Chlorocebus sabaeus GLRX3 – Glutaredoxin 3

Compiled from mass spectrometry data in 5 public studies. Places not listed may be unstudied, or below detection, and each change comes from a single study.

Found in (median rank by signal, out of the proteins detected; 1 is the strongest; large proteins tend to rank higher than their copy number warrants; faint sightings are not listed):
COS-7 cells | no. 720 of 7900 (1 study)
Vero E6 cells | no. 1100 of 5100 (2 studies, 280 to 1900)
Vero E6 cells (Chlorocebus sabaeus with Severe acute respiratory syndrome coronavirus 2) | no. 1400 of 4300 (4 studies, 280 to 2400)